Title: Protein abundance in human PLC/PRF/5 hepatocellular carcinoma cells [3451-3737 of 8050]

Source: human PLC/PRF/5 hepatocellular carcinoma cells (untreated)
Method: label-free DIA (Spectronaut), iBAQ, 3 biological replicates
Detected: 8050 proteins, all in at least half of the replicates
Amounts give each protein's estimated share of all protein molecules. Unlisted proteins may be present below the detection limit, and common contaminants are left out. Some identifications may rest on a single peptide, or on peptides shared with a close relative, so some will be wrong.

3451. ERO1B – ERO1-like protein beta [13 ppm]
3452. KTI12 – Protein KTI12 homolog [13 ppm]
3453. SLAIN2 – SLAIN motif-containing protein 2 [13 ppm]
3454. SURF2 – Surfeit locus protein 2 [13 ppm]
3455. GLE1 – mRNA export factor GLE1 [13 ppm]
3456. PRODH2 – Hydroxyproline dehydrogenase [13 ppm]
3457. CYB561D2 – Transmembrane reductase CYB561D2 [13 ppm]
3458. ITGAV – Integrin alpha-V [13 ppm]
3459. EXOC1 – Exocyst complex component 1 [13 ppm]
3460. UBXN7 – UBX domain-containing protein 7 [13 ppm]
3461. NMD3 – 60S ribosomal export protein NMD3 [13 ppm]
3462. PRRC2A – Protein PRRC2A [13 ppm]
3463. STK38 – Serine/threonine-protein kinase 38 [13 ppm]
3464. MRPL10 – Large ribosomal subunit protein uL10m [13 ppm]
3465. HMGN5 – High mobility group nucleosome-binding domain-containing protein 5 [13 ppm]
3466. ALG11 – GDP-Man:Man(3)GlcNAc(2)-PP-Dol alpha-1,2-mannosyltransferase [13 ppm]
3467. EXOSC8 – Exosome complex component RRP43 [13 ppm]
3468. CUL5 – Cullin-5 [13 ppm]
3469. YIPF5 – Protein YIPF5 [13 ppm]
3470. LGALSL – Galectin-related protein [13 ppm]
3471. MOSPD2 – Motile sperm domain-containing protein 2 [13 ppm]
3472. HTRA2 – Serine protease HTRA2, mitochondrial [13 ppm]
3473. BMS1 – Ribosome biogenesis protein BMS1 homolog [13 ppm]
3474. SORBS1 – Sorbin and SH3 domain-containing protein 1 [13 ppm]
3475. DNAJC17 – DnaJ homolog subfamily C member 17 [13 ppm]
3476. GPN1 – GPN-loop GTPase 1 [13 ppm]
3477. MYO18A – Unconventional myosin-XVIIIa [13 ppm]
3478. FTO – Alpha-ketoglutarate-dependent dioxygenase FTO [13 ppm]
3479. LIPC – Hepatic triacylglycerol lipase [13 ppm]
3480. GTF3C3 – General transcription factor 3C polypeptide 3 [13 ppm]
3481. HDDC3 – Guanosine-3',5'-bis(diphosphate) 3'-pyrophosphohydrolase MESH1 [13 ppm]
3482. AURKB – Aurora kinase B [13 ppm]
3483. SFT2D3 – Vesicle transport protein SFT2C [13 ppm]
3484. MDK – Midkine [13 ppm]
3485. ARHGEF16 – Rho guanine nucleotide exchange factor 16 [13 ppm]
3486. GLYR1 – Cytokine-like nuclear factor N-PAC [13 ppm]
3487. WDR13 – WD repeat-containing protein 13 [13 ppm]
3488. ARRB1 – Beta-arrestin-1 [13 ppm]
3489. WDR44 – WD repeat-containing protein 44 [13 ppm]
3490. MMTAG2 – Multiple myeloma tumor-associated protein 2 [13 ppm]
3491. THOC2 – THO complex subunit 2 [13 ppm]
3492. COG4 – Conserved oligomeric Golgi complex subunit 4 [13 ppm]
3493. NSUN5 – 28S rRNA (cytosine-C(5))-methyltransferase [13 ppm]
3494. ASB9 – Ankyrin repeat and SOCS box protein 9 [13 ppm]
3495. AHCTF1 – Protein ELYS [13 ppm]
3496. SELP – P-selectin [13 ppm]
3497. VKORC1 – Vitamin K epoxide reductase complex subunit 1 [13 ppm]
3498. ATG101 – Autophagy-related protein 101 [13 ppm]
3499. AP2A2 – AP-2 complex subunit alpha-2 [13 ppm]
3500. MAPRE2 – Microtubule-associated protein RP/EB family member 2 [13 ppm]
3501. KIF21A – Kinesin-like protein KIF21A [13 ppm]
3502. PPIE – Peptidyl-prolyl cis-trans isomerase E [13 ppm]
3503. EARS2 – Nondiscriminating glutamyl-tRNA synthetase EARS2, mitochondrial [13 ppm]
3504. POLB – DNA polymerase beta [13 ppm]
3505. RAB8B – Ras-related protein Rab-8B [13 ppm]
3506. POLA2 – DNA polymerase alpha subunit B [13 ppm]
3507. TMEM14C – Transmembrane protein 14C [13 ppm]
3508. NAA30 – N-alpha-acetyltransferase 30 [13 ppm]
3509. PTPN23 – Tyrosine-protein phosphatase non-receptor type 23 [13 ppm]
3510. TSPAN31 – Tetraspanin-31 [13 ppm]
3511. POTEF – POTE ankyrin domain family member F [13 ppm]
3512. NUP210 – Nuclear pore membrane glycoprotein 210 [13 ppm]
3513. THEM6 – Protein THEM6 [13 ppm]
3514. HOOK3 – Protein Hook homolog 3 [13 ppm]
3515. TXNRD2 – Thioredoxin reductase 2, mitochondrial [13 ppm]
3516. COG3 – Conserved oligomeric Golgi complex subunit 3 [13 ppm]
3517. RBBP5 – Retinoblastoma-binding protein 5 [13 ppm]
3518. RIOX2 – Ribosomal oxygenase 2 [13 ppm]
3519. UBE3C – Ubiquitin-protein ligase E3C [13 ppm]
3520. RBFOX2 – RNA binding protein fox-1 homolog 2 [13 ppm]
3521. TACC2 – Transforming acidic coiled-coil-containing protein 2 [13 ppm]
3522. ZC3HC1 – Zinc finger C3HC-type protein 1 [13 ppm]
3523. ODR4 – Protein odr-4 homolog [13 ppm]
3524. ZHX2 – Zinc fingers and homeoboxes protein 2 [13 ppm]
3525. HMGCR – 3-hydroxy-3-methylglutaryl-coenzyme A reductase [13 ppm]
3526. AHR – Aryl hydrocarbon receptor [13 ppm]
3527. TRADD – Tumor necrosis factor receptor type 1-associated DEATH domain protein [13 ppm]
3528. RNF40 – E3 ubiquitin-protein ligase BRE1B [13 ppm]
3529. BCL2L13 – Bcl-2-like protein 13 [13 ppm]
3530. MACROD1 – ADP-ribose glycohydrolase MACROD1 [13 ppm]
3531. PUM1 – Pumilio homolog 1 [13 ppm]
3532. DHPS – Deoxyhypusine synthase [13 ppm]
3533. TSPO – Translocator protein [13 ppm]
3534. TRMT11 – tRNA (guanine(10)-N(2))-methyltransferase TRMT11 [12 ppm]
3535. UNC119B – Protein unc-119 homolog B [12 ppm]
3536. EML1 – Echinoderm microtubule-associated protein-like 1 [12 ppm]
3537. WDR26 – WD repeat-containing protein 26 [12 ppm]
3538. PHAX – Phosphorylated adapter RNA export protein [12 ppm]
3539. MPG – DNA-3-methyladenine glycosylase [12 ppm]
3540. DDX28 – Probable ATP-dependent RNA helicase DDX28 [12 ppm]
3541. FAM114A2 – Protein FAM114A2 [12 ppm]
3542. MAP1S – Microtubule-associated protein 1S [12 ppm]
3543. ASGR2 – Asialoglycoprotein receptor 2 [12 ppm]
3544. USP16 – Ubiquitin carboxyl-terminal hydrolase 16 [12 ppm]
3545. HID1 – Protein HID1 [12 ppm]
3546. YTHDC1 – YTH domain-containing protein 1 [12 ppm]
3547. TRAPPC6B – Trafficking protein particle complex subunit 6B [12 ppm]
3548. NUDT16 – U8 snoRNA-decapping enzyme [12 ppm]
3549. PIGU – GPI-anchor transamidase component PIGU [12 ppm]
3550. PPP4R2 – Serine/threonine-protein phosphatase 4 regulatory subunit 2 [12 ppm]
3551. WDR74 – WD repeat-containing protein 74 [12 ppm]
3552. DNAJB6 – DnaJ homolog subfamily B member 6 [12 ppm]
3553. ECSIT – Evolutionarily conserved signaling intermediate in Toll pathway, mitochondrial [12 ppm]
3554. MT-ATP6 – ATP synthase F(0) complex subunit a [12 ppm]
3555. ZNF428 – Zinc finger protein 428 [12 ppm]
3556. GTF2E2 – Transcription initiation factor IIE subunit beta [12 ppm]
3557. MEPCE – 7SK snRNA methylphosphate capping enzyme [12 ppm]
3558. SEMA4G – Semaphorin-4G [12 ppm]
3559. PEX11B – Peroxisomal membrane protein 11B [12 ppm]
3560. PANK4 – 4'-phosphopantetheine phosphatase [12 ppm]
3561. COMMD4 – COMM domain-containing protein 4 [12 ppm]
3562. KIF4A – Chromosome-associated kinesin KIF4A [12 ppm]
3563. EXOC5 – Exocyst complex component 5 [12 ppm]
3564. IBTK – Inhibitor of Bruton tyrosine kinase [12 ppm]
3565. MYD88 – Myeloid differentiation primary response protein MyD88 [12 ppm]
3566. PTPN12 – Tyrosine-protein phosphatase non-receptor type 12 [12 ppm]
3567. INA – Alpha-internexin [12 ppm]
3568. NPC1 – NPC intracellular cholesterol transporter 1 [12 ppm]
3569. PSME4 – Proteasome activator complex subunit 4 [12 ppm]
3570. GDAP1 – Ganglioside-induced differentiation-associated protein 1 [12 ppm]
3571. SPOUT1 – 28S rRNA (uridine-N(3))-methyltransferase [12 ppm]
3572. SFXN2 – Sideroflexin-2 [12 ppm]
3573. NOP9 – Nucleolar protein 9 [12 ppm]
3574. LYRM2 – LYR motif-containing protein 2 [12 ppm]
3575. EXOSC9 – Exosome complex component RRP45 [12 ppm]
3576. GTF3C2 – General transcription factor 3C polypeptide 2 [12 ppm]
3577. UPRT – Uracil phosphoribosyltransferase homolog [12 ppm]
3578. SEPTIN6 – Septin-6 [12 ppm]
3579. ERCC6L – DNA excision repair protein ERCC-6-like [12 ppm]
3580. ASCC2 – Activating signal cointegrator 1 complex subunit 2 [12 ppm]
3581. MRM3 – rRNA methyltransferase 3, mitochondrial [12 ppm]
3582. DNAJC19 – Mitochondrial import inner membrane translocase subunit TIM14 [12 ppm]
3583. RPF1 – Ribosome production factor 1 [12 ppm]
3584. SMARCC2 – SWI/SNF complex subunit SMARCC2 [12 ppm]
3585. PROSER2 – Proline and serine-rich protein 2 [12 ppm]
3586. MAFF – Transcription factor MafF [12 ppm]
3587. NAXD – ATP-dependent (S)-NAD(P)H-hydrate dehydratase [12 ppm]
3588. RAB4B – Ras-related protein Rab-4B [12 ppm]
3589. SRFBP1 – Serum response factor-binding protein 1 [12 ppm]
3590. GPD1L – Glycerol-3-phosphate dehydrogenase 1-like protein [12 ppm]
3591. RHOT2 – Mitochondrial Rho GTPase 2 [12 ppm]
3592. FAM91A1 – Protein FAM91A1 [12 ppm]
3593. AASS – Alpha-aminoadipic semialdehyde synthase, mitochondrial [12 ppm]
3594. MRPL35 – Large ribosomal subunit protein bL35m [12 ppm]
3595. LSM14B – Protein LSM14 homolog B [12 ppm]
3596. GNL3L – Guanine nucleotide-binding protein-like 3-like protein [12 ppm]
3597. TACC1 – Transforming acidic coiled-coil-containing protein 1 [12 ppm]
3598. DCTD – Deoxycytidylate deaminase [12 ppm]
3599. CLASP2 – CLIP-associating protein 2 [12 ppm]
3600. MTMR6 – Phosphatidylinositol-3,5-bisphosphate 3-phosphatase MTMR6 [12 ppm]
3601. GTPBP10 – GTP-binding protein 10 [12 ppm]
3602. FKBP7 – Peptidyl-prolyl cis-trans isomerase FKBP7 [12 ppm]
3603. RBM38 – RNA-binding protein 38 [12 ppm]
3604. XAB2 – Pre-mRNA-splicing factor SYF1 [12 ppm]
3605. GTPBP1 – GTP-binding protein 1 [12 ppm]
3606. DNAAF5 – Dynein axonemal assembly factor 5 [12 ppm]
3607. AARS2 – Alanine--tRNA ligase, mitochondrial [12 ppm]
3608. PRORP – Mitochondrial ribonuclease P catalytic subunit [12 ppm]
3609. GAK – Cyclin-G-associated kinase [12 ppm]
3610. NCBP3 – Nuclear cap-binding protein subunit 3 [12 ppm]
3611. EXOC2 – Exocyst complex component 2 [12 ppm]
3612. NUP160 – Nuclear pore complex protein Nup160 [12 ppm]
3613. ARIH1 – E3 ubiquitin-protein ligase ARIH1 [12 ppm]
3614. DBT – Lipoamide acyltransferase component of branched-chain alpha-keto acid dehydrogenase complex, mitochondrial [12 ppm]
3615. ORC2 – Origin recognition complex subunit 2 [12 ppm]
3616. KIF2C – Kinesin-like protein KIF2C [12 ppm]
3617. VPS16 – Vacuolar protein sorting-associated protein 16 homolog [12 ppm]
3618. DUSP23 – Dual specificity protein phosphatase 23 [12 ppm]
3619. TAB1 – TGF-beta-activated kinase 1 and MAP3K7-binding protein 1 [12 ppm]
3620. CDK7 – Cyclin-dependent kinase 7 [12 ppm]
3621. FDFT1 – Squalene synthase [12 ppm]
3622. RFC1 – Replication factor C subunit 1 [12 ppm]
3623. COQ5 – 2-methoxy-6-polyprenyl-1,4-benzoquinol methylase, mitochondrial [12 ppm]
3624. ARHGAP35 – Rho GTPase-activating protein 35 [12 ppm]
3625. ADH4 – All-trans-retinol dehydrogenase [NAD(+)] ADH4 [12 ppm]
3626. INTS13 – Integrator complex subunit 13 [12 ppm]
3627. SSX2 – Protein SSX2 [12 ppm]
3628. FASTKD5 – FAST kinase domain-containing protein 5, mitochondrial [12 ppm]
3629. TMEM192 – Transmembrane protein 192 [12 ppm]
3630. CDKAL1 – Threonylcarbamoyladenosine tRNA methylthiotransferase [12 ppm]
3631. OAS1 – 2'-5'-oligoadenylate synthase 1 [12 ppm]
3632. LNPK – Endoplasmic reticulum junction formation protein lunapark [12 ppm]
3633. EXOSC7 – Exosome complex component RRP42 [12 ppm]
3634. TAF4B – Transcription initiation factor TFIID subunit 4B [12 ppm]
3635. RAB27A – Ras-related protein Rab-27A [12 ppm]
3636. OSBPL9 – Oxysterol-binding protein-related protein 9 [12 ppm]
3637. AQR – RNA helicase aquarius [12 ppm]
3638. CCNB1 – G2/mitotic-specific cyclin-B1 [12 ppm]
3639. ATL1 – Atlastin-1 [12 ppm]
3640. FLAD1 – FAD synthase [12 ppm]
3641. AKR7A3 – Aldo-keto reductase family 7 member A3 [12 ppm]
3642. ELOVL7 – Very long chain fatty acid elongase 7 [12 ppm]
3643. RAB12 – Ras-related protein Rab-12 [12 ppm]
3644. QTRT2 – Queuine tRNA-ribosyltransferase accessory subunit 2 [12 ppm]
3645. USP11 – Ubiquitin carboxyl-terminal hydrolase 11 [12 ppm]
3646. SCRIB – Protein scribble homolog [12 ppm]
3647. GEMIN6 – Gem-associated protein 6 [12 ppm]
3648. RBM12B – RNA-binding protein 12B [12 ppm]
3649. PHF23 – PHD finger protein 23 [12 ppm]
3650. RANBP9 – Ran-binding protein 9 [12 ppm]
3651. NDRG2 – Protein NDRG2 [12 ppm]
3652. SH3KBP1 – SH3 domain-containing kinase-binding protein 1 [12 ppm]
3653. RPRD2 – Regulation of nuclear pre-mRNA domain-containing protein 2 [12 ppm]
3654. COQ8B – Atypical kinase COQ8B, mitochondrial [12 ppm]
3655. DCAF8 – DDB1- and CUL4-associated factor 8 [12 ppm]
3656. ALG9 – Alpha-1,2-mannosyltransferase ALG9 [11 ppm]
3657. LRRFIP2 – Leucine-rich repeat flightless-interacting protein 2 [11 ppm]
3658. SMIM12 – Small integral membrane protein 12 [11 ppm]
3659. MAP4K4 – Mitogen-activated protein kinase kinase kinase kinase 4 [11 ppm]
3660. GPATCH4 – G patch domain-containing protein 4 [11 ppm]
3661. GTF3C1 – General transcription factor 3C polypeptide 1 [11 ppm]
3662. ACTA1 – Actin, alpha skeletal muscle [11 ppm]
3663. DHX38 – Pre-mRNA-splicing factor ATP-dependent RNA helicase PRP16 [11 ppm]
3664. MAN1B1 – Endoplasmic reticulum mannosyl-oligosaccharide 1,2-alpha-mannosidase [11 ppm]
3665. SPAST – Spastin [11 ppm]
3666. ELF3 – ETS-related transcription factor Elf-3 [11 ppm]
3667. DNAJC13 – DnaJ homolog subfamily C member 13 [11 ppm]
3668. MRPS12 – Small ribosomal subunit protein uS12m [11 ppm]
3669. PET100 – Protein PET100 homolog, mitochondrial [11 ppm]
3670. BCL10 – B-cell lymphoma/leukemia 10 [11 ppm]
3671. BCAM – Basal cell adhesion molecule [11 ppm]
3672. BID – BH3-interacting domain death agonist [11 ppm]
3673. SHOC2 – Leucine-rich repeat protein SHOC-2 [11 ppm]
3674. CRNKL1 – Crooked neck-like protein 1 [11 ppm]
3675. CLN6 – Ceroid-lipofuscinosis neuronal protein 6 [11 ppm]
3676. CDC40 – Pre-mRNA-processing factor 17 [11 ppm]
3677. VPS11 – Vacuolar protein sorting-associated protein 11 homolog [11 ppm]
3678. MACF1 – Microtubule-actin cross-linking factor 1, isoforms 1/2/3/4/5 [11 ppm]
3679. TFPI – Tissue factor pathway inhibitor [11 ppm]
3680. JAK1 – Tyrosine-protein kinase JAK1 [11 ppm]
3681. STX17 – Syntaxin-17 [11 ppm]
3682. ARFGEF2 – Brefeldin A-inhibited guanine nucleotide-exchange protein 2 [11 ppm]
3683. AURKAIP1 – Small ribosomal subunit protein mS38 [11 ppm]
3684. CRLF3 – Cytokine receptor-like factor 3 [11 ppm]
3685. ESF1 – ESF1 homolog [11 ppm]
3686. MON2 – Protein MON2 homolog [11 ppm]
3687. EED – Polycomb protein EED [11 ppm]
3688. ROCK1 – Rho-associated protein kinase 1 [11 ppm]
3689. CD109 – CD109 antigen [11 ppm]
3690. GPX1 – Glutathione peroxidase 1 [11 ppm]
3691. ACBD6 – Acyl-CoA-binding domain-containing protein 6 [11 ppm]
3692. MOB1A – MOB kinase activator 1A [11 ppm]
3693. SLC67A1 – Solute carrier family 67 member A1 [11 ppm]
3694. GEMIN7 – Gem-associated protein 7 [11 ppm]
3695. ARHGAP12 – Rho GTPase-activating protein 12 [11 ppm]
3696. RRAGC – Ras-related GTP-binding protein C [11 ppm]
3697. FBXO7 – F-box only protein 7 [11 ppm]
3698. PHF3 – PHD finger protein 3 [11 ppm]
3699. BCAP29 – B-cell receptor-associated protein 29 [11 ppm]
3700. ARFIP2 – Arfaptin-2 [11 ppm]
3701. UTP6 – U3 small nucleolar RNA-associated protein 6 homolog [11 ppm]
3702. MT-ND4 – NADH-ubiquinone oxidoreductase chain 4 [11 ppm]
3703. ECT2 – Protein ECT2 [11 ppm]
3704. SNX7 – Sorting nexin-7 [11 ppm]
3705. CYRIA – CYFIP-related Rac1 interactor A [11 ppm]
3706. OPTN – Optineurin [11 ppm]
3707. PPP6R1 – Serine/threonine-protein phosphatase 6 regulatory subunit 1 [11 ppm]
3708. UBQLN2 – Ubiquilin-2 [11 ppm]
3709. RBM15 – RNA-binding protein 15 [11 ppm]
3710. RBIS – Ribosomal biogenesis factor [11 ppm]
3711. CCDC51 – Mitochondrial potassium channel [11 ppm]
3712. TBPL1 – TATA box-binding protein-like 1 [11 ppm]
3713. TMEM223 – Transmembrane protein 223 [11 ppm]
3714. SPC24 – Kinetochore protein Spc24 [11 ppm]
3715. SETD7 – Histone-lysine N-methyltransferase SETD7 [11 ppm]
3716. HNF4A – Hepatocyte nuclear factor 4-alpha [11 ppm]
3717. WDR45B – WD repeat domain phosphoinositide-interacting protein 3 [11 ppm]
3718. SLC35A2 – UDP-galactose translocator [11 ppm]
3719. FAM20B – Glycosaminoglycan xylosylkinase [11 ppm]
3720. COG2 – Conserved oligomeric Golgi complex subunit 2 [11 ppm]
3721. ARFGEF1 – Brefeldin A-inhibited guanine nucleotide-exchange protein 1 [11 ppm]
3722. POU2F1 – POU domain, class 2, transcription factor 1 [11 ppm]
3723. H6PD – GDH/6PGL endoplasmic bifunctional protein [11 ppm]
3724. NME6 – Nucleoside diphosphate kinase 6 [11 ppm]
3725. TMEM9 – Proton-transporting V-type ATPase complex assembly regulator TMEM9 [11 ppm]
3726. MRM1 – rRNA methyltransferase 1, mitochondrial [11 ppm]
3727. TRIM71 – E3 ubiquitin-protein ligase TRIM71 [11 ppm]
3728. AGPAT3 – 1-acyl-sn-glycerol-3-phosphate acyltransferase gamma [11 ppm]
3729. RABEPK – Rab9 effector protein with kelch motifs [11 ppm]
3730. TIMM21 – Mitochondrial import inner membrane translocase subunit Tim21 [11 ppm]
3731. SMPD4 – Sphingomyelin phosphodiesterase 4 [11 ppm]
3732. ORC5 – Origin recognition complex subunit 5 [11 ppm]
3733. IFT81 – Intraflagellar transport protein 81 homolog [11 ppm]
3734. NFATC2IP – NFATC2-interacting protein [11 ppm]
3735. ANO10 – Anoctamin-10 [11 ppm]
3736. CASP6 – Caspase-6 [11 ppm]
3737. COG6 – Conserved oligomeric Golgi complex subunit 6 [11 ppm]